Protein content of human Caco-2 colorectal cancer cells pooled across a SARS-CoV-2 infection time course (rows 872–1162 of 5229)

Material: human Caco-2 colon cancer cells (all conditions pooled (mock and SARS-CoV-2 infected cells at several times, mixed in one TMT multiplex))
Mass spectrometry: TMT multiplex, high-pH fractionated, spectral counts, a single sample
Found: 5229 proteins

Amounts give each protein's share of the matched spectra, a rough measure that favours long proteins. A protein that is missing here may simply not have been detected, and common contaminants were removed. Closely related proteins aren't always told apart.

GRPEL1 – GrpE protein homolog 1, mitochondrial; 0.029%
PYGB – Glycogen phosphorylase, brain form; 0.029%
HTATSF1 – 17S U2 SnRNP complex component HTATSF1; 0.029%
STOML2 – Stomatin-like protein 2, mitochondrial; 0.029%
POF1B – Protein POF1B; 0.028%
GNS – N-acetylglucosamine-6-sulfatase; 0.028%
PRPF40A – Pre-mRNA-processing factor 40 homolog A; 0.028%
NAP1L1 – Nucleosome assembly protein 1-like 1; 0.028%
AKR1C3 – Aldo-keto reductase family 1 member C3; 0.028%
DAB2 – Disabled homolog 2; 0.028%
CNP – 2',3'-cyclic-nucleotide 3'-phosphodiesterase; 0.028%
NUCB1 – Nucleobindin-1; 0.028%
OTUB1 – Ubiquitin thioesterase OTUB1; 0.028%
PSME2 – Proteasome activator complex subunit 2; 0.028%
ACY1 – Aminoacylase-1; 0.028%
ATP6V1E1 – V-type proton ATPase subunit E 1; 0.028%
NAXE – NAD(P)H-hydrate epimerase; 0.028%
PLOD1 – Procollagen-lysine,2-oxoglutarate 5-dioxygenase 1; 0.028%
NME1 – Nucleoside diphosphate kinase A; 0.028%
APPL2 – DCC-interacting protein 13-beta; 0.028%
AP2B1 – AP-2 complex subunit beta; 0.028%
AIMP1 – Aminoacyl tRNA synthase complex-interacting multifunctional protein 1; 0.028%
ADH5 – Alcohol dehydrogenase class-3; 0.028%
UFL1 – E3 UFM1-protein ligase 1; 0.028%
RECQL – ATP-dependent DNA helicase Q1; 0.028%
SEC24A – Protein transport protein Sec24A; 0.028%
POLR2B – DNA-directed RNA polymerase II subunit RPB2; 0.028%
SMARCC2 – SWI/SNF complex subunit SMARCC2; 0.028%
EIF5 – Eukaryotic translation initiation factor 5; 0.028%
CAMK2D – Calcium/calmodulin-dependent protein kinase type II subunit delta; 0.028%
PRMT1 – Protein arginine N-methyltransferase 1; 0.027%
SRPRA – Signal recognition particle receptor subunit alpha; 0.027%
AHNAK2 – Protein AHNAK2; 0.027%
GAPVD1 – GTPase-activating protein and VPS9 domain-containing protein 1; 0.027%
MAP7 – Ensconsin; 0.027%
ZC3HAV1 – Zinc finger CCCH-type antiviral protein 1; 0.027%
PDLIM1 – PDZ and LIM domain protein 1; 0.027%
INF2 – Inverted formin-2; 0.027%
TP53BP1 – TP53-binding protein 1; 0.027%
HEATR1 – HEAT repeat-containing protein 1; 0.027%
HTATIP2 – Protein HTATIP2; 0.027%
BZW2 – eIF5-mimic protein 1; 0.027%
ATXN2L – Ataxin-2-like protein; 0.027%
RAD23B – UV excision repair protein RAD23 homolog B; 0.027%
ABCE1 – ATP-binding cassette sub-family E member 1; 0.027%
THOC2 – THO complex subunit 2; 0.027%
ARPC1B – Actin-related protein 2/3 complex subunit 1B; 0.027%
FBL – rRNA 2'-O-methyltransferase fibrillarin; 0.027%
PDXK – Pyridoxal kinase; 0.027%
PSPH – Phosphoserine phosphatase; 0.027%
SEC22B – Vesicle-trafficking protein SEC22b; 0.027%
PNN – Pinin; 0.027%
CARS1 – Cysteine--tRNA ligase, cytoplasmic; 0.027%
ARPC5 – Actin-related protein 2/3 complex subunit 5; 0.027%
SART1 – U4/U6.U5 tri-snRNP-associated protein 1; 0.027%
MAGED2 – Melanoma-associated antigen D2; 0.027%
EPS8 – Epidermal growth factor receptor kinase substrate 8; 0.027%
UNC45A – Protein unc-45 homolog A; 0.027%
DLST – Dihydrolipoyllysine-residue succinyltransferase component of 2-oxoglutarate dehydrogenase complex, mitochondrial; 0.027%
RPS6KA1 – Ribosomal protein S6 kinase alpha-1; 0.027%
AK4 – Adenylate kinase 4, mitochondrial; 0.027%
VDAC3 – Non-selective voltage-gated ion channel VDAC3; 0.027%
YLPM1 – YLP motif-containing protein 1; 0.027%
UQCRB – Cytochrome b-c1 complex subunit 7; 0.027%
RPL14 – Large ribosomal subunit protein eL14; 0.027%
GALK1 – Galactokinase; 0.027%
ATP5PD – ATP synthase peripheral stalk subunit d, mitochondrial; 0.027%
ALYREF – THO complex subunit 4; 0.027%
PMPCB – Mitochondrial-processing peptidase subunit beta; 0.027%
UBTF – Nucleolar transcription factor 1; 0.027%
ETF1 – Eukaryotic peptide chain release factor subunit 1; 0.027%
RCC1 – Regulator of chromosome condensation; 0.027%
DEK – Protein DEK; 0.027%
NSDHL – Sterol-4-alpha-carboxylate 3-dehydrogenase, decarboxylating; 0.027%
LRRFIP1 – Leucine-rich repeat flightless-interacting protein 1; 0.027%
MISP – Mitotic interactor and substrate of PLK1; 0.027%
GALNT3 – Polypeptide N-acetylgalactosaminyltransferase 3; 0.027%
ACBD5 – Acyl-CoA-binding domain-containing protein 5; 0.027%
VAT1 – Synaptic vesicle membrane protein VAT-1 homolog; 0.027%
MTA2 – Metastasis-associated protein MTA2; 0.027%
ATL3 – Atlastin-3; 0.027%
XRN2 – 5'-3' exoribonuclease 2; 0.027%
PSMB1 – Proteasome subunit beta type-1; 0.027%
TFG – Protein TFG; 0.027%
CBX3 – Chromobox protein homolog 3; 0.027%
BPNT1 – 3'(2'),5'-bisphosphate nucleotidase 1; 0.027%
UACA – Uveal autoantigen with coiled-coil domains and ankyrin repeats; 0.027%
CDC42 – Cell division control protein 42 homolog; 0.027%
FAM120A – Constitutive coactivator of PPAR-gamma-like protein 1; 0.027%
RPL27 – Large ribosomal subunit protein eL27; 0.027%
SART3 – Spliceosome associated factor 3, U4/U6 recycling protein; 0.027%
PFKFB2 – 6-phosphofructo-2-kinase/fructose-2,6-bisphosphatase 2; 0.027%
PPP5C – Serine/threonine-protein phosphatase 5; 0.027%
RPS14 – Small ribosomal subunit protein uS11; 0.027%
CPT2 – Carnitine O-palmitoyltransferase 2, mitochondrial; 0.027%
TFAM – Transcription factor A, mitochondrial; 0.027%
ADD3 – Gamma-adducin; 0.027%
GALM – Galactose mutarotase; 0.027%
EHD4 – EH domain-containing protein 4; 0.027%
RIF1 – Telomere-associated protein RIF1; 0.027%
HNRNPAB – Heterogeneous nuclear ribonucleoprotein A/B; 0.027%
CAPZA2 – F-actin-capping protein subunit alpha-2; 0.027%
CACYBP – Calcyclin-binding protein; 0.027%
GNB2 – Guanine nucleotide-binding protein G(I)/G(S)/G(T) subunit beta-2; 0.027%
RPL11 – Large ribosomal subunit protein uL5; 0.027%
PTGES3 – Prostaglandin E synthase 3; 0.027%
RAB2A – Ras-related protein Rab-2A; 0.027%
NCBP1 – Nuclear cap-binding protein subunit 1; 0.027%
ARFGAP1 – ADP-ribosylation factor GTPase-activating protein 1; 0.026%
GMDS – GDP-mannose 4,6 dehydratase; 0.026%
LGALS3BP – Galectin-3-binding protein; 0.026%
C1QBP – Complement component 1 Q subcomponent-binding protein, mitochondrial; 0.026%
RPL30 – Large ribosomal subunit protein eL30; 0.026%
ECH1 – Delta(3,5)-Delta(2,4)-dienoyl-CoA isomerase, mitochondrial; 0.026%
RBM28 – RNA-binding protein 28; 0.026%
COTL1 – Coactosin-like protein; 0.026%
DNAJA1 – DnaJ homolog subfamily A member 1; 0.026%
HMGB2 – High mobility group protein B2; 0.026%
FUBP3 – Far upstream element-binding protein 3; 0.026%
UTP20 – Small subunit processome component 20 homolog; 0.026%
RPL26 – Large ribosomal subunit protein uL24; 0.026%
ERLIN2 – Erlin-2; 0.026%
S100A10 – Protein S100-A10; 0.026%
EIF3D – Eukaryotic translation initiation factor 3 subunit D; 0.026%
RAB6A – Ras-related protein Rab-6A; 0.026%
SNX1 – Sorting nexin-1; 0.026%
SBDS – Ribosome maturation protein SBDS; 0.026%
SEPTIN11 – Septin-11; 0.026%
STARD10 – START domain-containing protein 10; 0.026%
SLC25A1 – Tricarboxylate transport protein, mitochondrial; 0.025%
PSMA2 – Proteasome subunit alpha type-2; 0.025%
DNAJC8 – DnaJ homolog subfamily C member 8; 0.025%
GGCT – Gamma-glutamylcyclotransferase; 0.025%
PSMA4 – Proteasome subunit alpha type-4; 0.025%
XPO5 – Exportin-5; 0.025%
BLVRB – Flavin reductase (NADPH); 0.025%
IGF2BP2 – Insulin-like growth factor 2 mRNA-binding protein 2; 0.025%
LSS – Lanosterol synthase; 0.025%
H2AZ1 – Histone H2A.Z; 0.025%
FXR1 – RNA-binding protein FXR1; 0.025%
NIPSNAP1 – Protein NipSnap homolog 1; 0.025%
SAR1A – Small COPII coat GTPase SAR1A; 0.025%
KPNA6 – Importin subunit alpha-7; 0.025%
RALA – Ras-related protein Ral-A; 0.025%
CSTB – Cystatin-B; 0.025%
OXCT1 – Succinyl-CoA:3-ketoacid coenzyme A transferase 1, mitochondrial; 0.025%
SUPT5H – Transcription elongation factor SPT5; 0.025%
PMM2 – Phosphomannomutase 2; 0.025%
GNAS – Guanine nucleotide-binding protein G(s) subunit alpha isoforms short; 0.025%
TMED10 – Transmembrane emp24 domain-containing protein 10; 0.025%
SRP9 – Signal recognition particle 9 kDa protein; 0.025%
SULT1E1 – Sulfotransferase 1E1; 0.025%
SEC13 – Protein SEC13 homolog; 0.025%
COPE – Coatomer subunit epsilon; 0.025%
EIF3H – Eukaryotic translation initiation factor 3 subunit H; 0.025%
ALDH9A1 – 4-trimethylaminobutyraldehyde dehydrogenase; 0.025%
CDC5L – Cell division cycle 5-like protein; 0.025%
SRSF3 – Serine/arginine-rich splicing factor 3; 0.025%
PRRC2A – Protein PRRC2A; 0.025%
EVPL – Envoplakin; 0.025%
MYLK – Myosin light chain kinase, smooth muscle; 0.025%
NMT1 – Glycylpeptide N-tetradecanoyltransferase 1; 0.025%
ATP5PO – ATP synthase peripheral stalk subunit OSCP, mitochondrial; 0.025%
ASCC3 – Activating signal cointegrator 1 complex subunit 3; 0.024%
L1CAM – Neural cell adhesion molecule L1; 0.024%
MTCH2 – Mitochondrial carrier homolog 2; 0.024%
RFC1 – Replication factor C subunit 1; 0.024%
TBL2 – Transducin beta-like protein 2; 0.024%
NIT2 – Omega-amidase NIT2; 0.024%
EHHADH – Peroxisomal bifunctional enzyme; 0.024%
DNAJC13 – DnaJ homolog subfamily C member 13; 0.024%
CTSA – Lysosomal protective protein; 0.024%
PTPN11 – Tyrosine-protein phosphatase non-receptor type 11; 0.024%
SPATS2L – SPATS2-like protein; 0.024%
IDH3A – Isocitrate dehydrogenase [NAD] subunit alpha, mitochondrial; 0.024%
SORL1 – Sortilin-related receptor; 0.024%
DNPEP – Aspartyl aminopeptidase; 0.024%
VAPB – Vesicle-associated membrane protein-associated protein B/C; 0.024%
EXOSC10 – Exosome complex component 10; 0.024%
IL18 – Interleukin-18; 0.024%
ADSL – Adenylosuccinate lyase; 0.024%
STAG2 – Cohesin subunit SA-2; 0.024%
RPL28 – Large ribosomal subunit protein eL28; 0.024%
PCBD1 – Pterin-4-alpha-carbinolamine dehydratase; 0.024%
MSH2 – DNA mismatch repair protein Msh2; 0.024%
NQO1 – NAD(P)H dehydrogenase [quinone] 1; 0.024%
TMF1 – TATA element modulatory factor; 0.024%
ARHGAP35 – Rho GTPase-activating protein 35; 0.024%
HM13 – Signal peptide peptidase; 0.024%
PES1 – Pescadillo homolog; 0.024%
SRSF6 – Serine/arginine-rich splicing factor 6; 0.024%
CPSF7 – Cleavage and polyadenylation specificity factor subunit 7; 0.024%
CHCHD3 – MICOS complex subunit MIC19; 0.024%
PRPS2 – Ribose-phosphate pyrophosphokinase 2; 0.024%
PCBP2 – Poly(rC)-binding protein 2; 0.024%
SRSF7 – Serine/arginine-rich splicing factor 7; 0.024%
FKBP3 – Peptidyl-prolyl cis-trans isomerase FKBP3; 0.024%
PSME3 – Proteasome activator complex subunit 3; 0.024%
DKC1 – H/ACA ribonucleoprotein complex subunit DKC1; 0.024%
HDAC1 – Histone deacetylase 1; 0.024%
S100A6 – Protein S100-A6; 0.024%
PSMD5 – 26S proteasome non-ATPase regulatory subunit 5; 0.024%
SCRN1 – Secernin-1; 0.024%
TOMM34 – Mitochondrial import receptor subunit TOM34; 0.024%
RTRAF – RNA transcription, translation and transport factor protein; 0.024%
TAF15 – TATA-binding protein-associated factor 2N; 0.024%
PRRC1 – Protein PRRC1; 0.024%
TNKS1BP1 – 182 kDa tankyrase-1-binding protein; 0.024%
TSR1 – Pre-rRNA-processing protein TSR1 homolog; 0.024%
CAB39 – Calcium-binding protein 39; 0.024%
PPME1 – Protein phosphatase methylesterase 1; 0.024%
KLC1 – Kinesin light chain 1; 0.024%
SCARB2 – Lysosome membrane protein 2; 0.024%
CNDP2 – Cytosolic non-specific dipeptidase; 0.024%
PPP2R5D – Serine/threonine-protein phosphatase 2A 56 kDa regulatory subunit delta isoform; 0.024%
SNX6 – Sorting nexin-6; 0.024%
APEX1 – DNA repair nuclease/redox regulator APEX1; 0.024%
PSAT1 – Phosphoserine aminotransferase; 0.024%
GLB1 – Beta-galactosidase; 0.024%
ALDH1B1 – Aldehyde dehydrogenase X, mitochondrial; 0.024%
EMD – Emerin; 0.024%
UBE2K – Ubiquitin-conjugating enzyme E2 K; 0.024%
RAB3GAP2 – Rab3 GTPase-activating protein non-catalytic subunit; 0.024%
TJP3 – Tight junction protein ZO-3; 0.024%
RPS20 – Small ribosomal subunit protein uS10; 0.024%
NUP133 – Nuclear pore complex protein Nup133; 0.024%
TMED2 – Transmembrane emp24 domain-containing protein 2; 0.024%
H1-2 – Histone H1.2; 0.024%
SRP14 – Signal recognition particle 14 kDa protein; 0.024%
TOMM40 – Mitochondrial import receptor subunit TOM40 homolog; 0.024%
CDC42BPB – Serine/threonine-protein kinase MRCK beta; 0.024%
ADNP – Activity-dependent neuroprotector homeobox protein; 0.024%
PAFAH1B1 – Platelet-activating factor acetylhydrolase IB subunit beta; 0.024%
QNG1 – Queuosine 5'-phosphate N-glycosylase/hydrolase; 0.024%
FLOT2 – Flotillin-2; 0.024%
ADSS2 – Adenylosuccinate synthetase isozyme 2; 0.024%
RPL31 – Large ribosomal subunit protein eL31; 0.024%
PDAP1 – 28 kDa heat- and acid-stable phosphoprotein; 0.024%
PHPT1 – 14 kDa phosphohistidine phosphatase; 0.024%
DHCR7 – 7-dehydrocholesterol reductase; 0.024%
NES – Nestin; 0.024%
ABCF2 – ATP-binding cassette sub-family F member 2; 0.024%
CYC1 – Cytochrome c1, heme protein, mitochondrial; 0.024%
DDX42 – ATP-dependent RNA helicase DDX42; 0.024%
CUL1 – Cullin-1; 0.024%
PSMD4 – 26S proteasome non-ATPase regulatory subunit 4; 0.024%
DYNC1LI1 – Cytoplasmic dynein 1 light intermediate chain 1; 0.024%
DOCK7 – Dedicator of cytokinesis protein 7; 0.024%
ERBIN – Erbin; 0.024%
EIF6 – Eukaryotic translation initiation factor 6; 0.024%
RPS17 – Small ribosomal subunit protein eS17; 0.024%
PACSIN3 – Protein kinase C and casein kinase substrate in neurons protein 3; 0.024%
RPS21 – Small ribosomal subunit protein eS21; 0.024%
PLOD2 – Procollagen-lysine,2-oxoglutarate 5-dioxygenase 2; 0.024%
ERH – Enhancer of rudimentary homolog; 0.024%
OXSR1 – Serine/threonine-protein kinase OSR1; 0.024%
DDX6 – Probable ATP-dependent RNA helicase DDX6; 0.024%
SF3A3 – Splicing factor 3A subunit 3; 0.024%
MRPS9 – Small ribosomal subunit protein uS9m; 0.023%
CARMIL1 – F-actin-uncapping protein LRRC16A; 0.023%
HEXA – Beta-hexosaminidase subunit alpha; 0.023%
CES1 – Liver carboxylesterase 1; 0.023%
NT5DC1 – 5'-nucleotidase domain-containing protein 1; 0.023%
ARHGAP1 – Rho GTPase-activating protein 1; 0.023%
GCLC – Glutamate--cysteine ligase catalytic subunit; 0.023%
CORO7 – Coronin-7; 0.023%
PYCR1 – Pyrroline-5-carboxylate reductase 1, mitochondrial; 0.023%
LAMB1 – Laminin subunit beta-1; 0.023%
CRKL – Crk-like protein; 0.023%
MDN1 – Midasin; 0.023%
ZNF638 – Zinc finger protein 638; 0.023%
ASNS – Asparagine synthetase [glutamine-hydrolyzing]; 0.023%
SRPK1 – SRSF protein kinase 1; 0.023%
UBAP2L – Ubiquitin-associated protein 2-like; 0.023%
MAN2A1 – Alpha-mannosidase 2; 0.023%
LIMCH1 – LIM and calponin homology domains-containing protein 1; 0.023%
DTYMK – Thymidylate kinase; 0.023%
CSRP1 – Cysteine and glycine-rich protein 1; 0.023%
SAMM50 – Sorting and assembly machinery component 50 homolog; 0.023%
GDI1 – Rab GDP dissociation inhibitor alpha; 0.023%
NCAPD2 – Condensin complex subunit 1; 0.023%
PPFIA1 – Liprin-alpha-1; 0.023%
AK3 – GTP:AMP phosphotransferase AK3, mitochondrial; 0.023%
GRHPR – Glyoxylate reductase/hydroxypyruvate reductase; 0.023%
UBXN4 – UBX domain-containing protein 4; 0.023%
SF1 – Splicing factor 1; 0.023%
BAIAP2L1 – BAR/IMD domain-containing adapter protein 2-like 1; 0.023%
PSPC1 – Paraspeckle component 1; 0.023%
EIF3F – Eukaryotic translation initiation factor 3 subunit F; 0.022%
NANS – N-acetylneuraminate-9-phosphate synthase; 0.022%
POLR2A – DNA-directed RNA polymerase II subunit RPB1; 0.022%